== SLK (non-specific serine/threonine protein kinase), Equus caballus [ENSECAP00000008608] ==

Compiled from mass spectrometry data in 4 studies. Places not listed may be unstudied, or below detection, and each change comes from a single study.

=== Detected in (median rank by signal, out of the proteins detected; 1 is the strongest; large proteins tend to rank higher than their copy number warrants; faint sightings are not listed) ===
• left ventricle; rank 1300 of 4500 (1 study)
• right ventricle; rank 1400 of 4600 (1 study)
• right atrium; rank 1400 of 4800 (1 study)
• superficial digital flexor tendon; rank 1400 of 4600 (1 study)
• left atrium; rank 1400 of 4500 (1 study)
• deep digital flexor tendon; rank 1400 of 3900 (1 study)
• common digital extensor tendon; rank 1500 of 3800 (1 study)
• articular cartilage; rank 1500 of 3000 (1 study)
• myofibroblasts; rank 1800 of 3200 (1 study)